## Cbln1, Cerebellin-1 in Mus musculus

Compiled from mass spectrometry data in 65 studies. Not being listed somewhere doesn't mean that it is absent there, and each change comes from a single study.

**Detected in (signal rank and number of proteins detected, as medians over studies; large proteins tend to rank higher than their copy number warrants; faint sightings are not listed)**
  cultured microglia — no. 490 of 7000 (1 study)
  cerebrospinal fluid — no. 390 of 1800 (5 studies, 270 to 840)
  cerebellum — no. 800 of 4500 (10 studies, middle half 610 to 1200)
  microglia — no. 1100 of 6100 (8 studies, middle half 780 to 1500)
  Purkinje cells — no. 940 of 2600 (1 study)
  brain endothelial cells — no. 1700 of 5500 (3 studies, 1700 to 2600)
  spinal cord macrophages — no. 2100 of 8400 (1 study)
  epididymal white adipose tissue — no. 2100 of 6700 (2 studies, 2000 to 2200)
  hypothalamus — no. 2400 of 6300 (5 studies, 26 to 4400)
  astrocytes — no. 2400 of 6200 (1 study)
  gonadal white adipocytes — no. 2700 of 7600 (1 study)
  cerebral microvessels — no. 1500 of 2300 (1 study)
  thalamus — no. 3000 of 8800 (1 study)
  brain — no. 2800 of 6900 (11 studies, middle half 2000 to 3700)
  spinal cord — no. 2700 of 5300 (2 studies, 2000 to 3500)
  retina — no. 3000 of 6100 (2 studies, 2600 to 3400)
  striatum — no. 3500 of 6500 (3 studies, 2500 to 4000)
  prefrontal cortex — no. 3300 of 5100 (1 study)
  forebrain — no. 4100 of 7600 (1 study)
  hippocampus — no. 4000 of 6900 (6 studies, 39 to 5400)
  primary neurons — no. 5600 of 9200 (1 study)
  cerebral cortex — no. 6000 of 8600 (1 study)
  kidney — no. 7100 of 11000 (1 study)

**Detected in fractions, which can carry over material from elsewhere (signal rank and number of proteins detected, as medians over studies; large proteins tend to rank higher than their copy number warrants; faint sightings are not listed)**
  brain, peptide fraction (molecular weight cut-off filtrate) — no. 28 of 630 (1 study)
  cerebellum, synaptic membranes — no. 740 of 3000 (1 study)
  cerebral cortex, synaptosomes — no. 2000 of 8100 (1 study)
  hippocampus, synaptosomes — no. 2100 of 8100 (1 study)
  cerebral cortex, cytosol — no. 2300 of 8200 (1 study)

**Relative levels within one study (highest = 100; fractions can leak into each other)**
  brain 100, liver 8, kidney 8
  cultured microglia 100, microglia 18
  cerebellum 100, cerebral cortex 8
  brain 100, liver 38, kidney 27
  cerebellum 100, striatum 31, tectum 20, olfactory bulb 17, down to frontal cortex 8

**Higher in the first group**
  brain of C57BL/6J mice | 4 weeks vs 1 week of age | 1.5x (n=9)
  cerebrospinal fluid of 3-month-old C57BL/6J mice | pexidartinib (PLX3397) microglia depletion vs untreated control | 2x (n=9)

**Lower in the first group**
  subcutaneous white adipose tissue of male C57BL/6J mice | cold (5 °C) vs thermoneutral (30 °C), 3 weeks | 1.7x (n=5)

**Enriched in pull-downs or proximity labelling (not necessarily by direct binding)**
  cerebellum homogenates of 5-week-old mice | photosensitizer compound 2 vs control compound | 4.1x (n=3)
  biotin-labeled proteins enriched from mouse cerebellum after in vivo photo-proximity labeling with GRID2 nanobody Nb381-DBF and labeling reagent 1 | light irradiation (100 mA) vs no light | 4.4x (n=2)
  biotin-labeled proteins enriched from mouse cerebellum after in vivo photo-proximity labeling with GRID2 nanobody Nb381-DBF and labeling reagent 2 | light irradiation (100 mA) vs no light | 7.8x (n=2)
  biotin-labeled proteins enriched from mouse cerebellum after in vivo photo-proximity labeling with GRID2 nanobody Nb381-DBF and labeling reagent 2 | light irradiation (50 mA) vs 0 mA | 11x (n=2)
  biotin-labeled proteins enriched from mouse cerebellum after in vivo photo-proximity labeling with GRID2 nanobody Nb381-DBF and labeling reagent 3 (Hyd-PEG4-dBt) | light irradiation (100 mA) vs no light | 8.5x (n=2); this study has 2 more such comparisons

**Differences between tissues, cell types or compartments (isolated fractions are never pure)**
  Mus musculus | isolated brain endothelial cells vs full brain tissue | quantified only in Brain endothelial cells (n=4)
  Mus musculus synaptic membranes | cerebellum vs hippocampus, males | quantified only in cerebellum male (n=4)
  Mus musculus | cerebellum vs frontal cortex | 12x higher (n=8)
  Mus musculus | kidney vs brain | 13x lower (n=2)
  Mus musculus | kidney vs brain | 3.8x lower (n=2)
  Mus musculus | liver vs brain | 12x lower (n=2)
  Mus musculus | liver vs brain | 2.7x lower (n=2)